## Danio rerio apobb.1 (Apolipoprotein Bb, tandem duplicate 1)

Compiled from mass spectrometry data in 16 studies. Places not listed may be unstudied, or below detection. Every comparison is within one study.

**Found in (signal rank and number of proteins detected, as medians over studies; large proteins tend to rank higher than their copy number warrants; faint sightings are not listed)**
gut [#2 of 480 (1 study)]
gastrointestinal tract [#15 of 1700 (1 study)]
atrium [#38 of 5300 (1 study)]
embryo [#74 of 2700 (4 studies, 12 to 2500)]
ventricle [#110 of 5000 (1 study)]
heart [#61 of 1200 (1 study)]
heart ventricle [#38 of 440 (1 study)]
larval trunk [#140 of 5700 (1 study)]
testis [#100 of 1100 (1 study)]
eye [#170 of 1700 (2 studies, 140 to 190)]
liver [#260 of 3000 (2 studies, 34 to 490)]
heart atrium [#190 of 830 (1 study)]

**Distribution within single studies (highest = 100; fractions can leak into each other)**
fractions of heart ventricle: whole 100, half-decellularized extracellular matrix 29, decellularized extracellular matrix 11

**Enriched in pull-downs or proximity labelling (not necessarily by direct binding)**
AHA-labeled (4 mM, 48 h) vs unlabeled control — BONCAT (DBCO-agarose click) pull-downs from whole zebrafish larvae — 4.6x (n=3)
AHA-labeled (12 h, day) vs unlabeled control — BONCAT (DBCO-agarose click) pull-downs from whole zebrafish larvae — 3x (n=3)
AHA-labeled (12 h, night) vs unlabeled control — BONCAT (DBCO-agarose click) pull-downs from whole zebrafish larvae — 5.4x (n=3)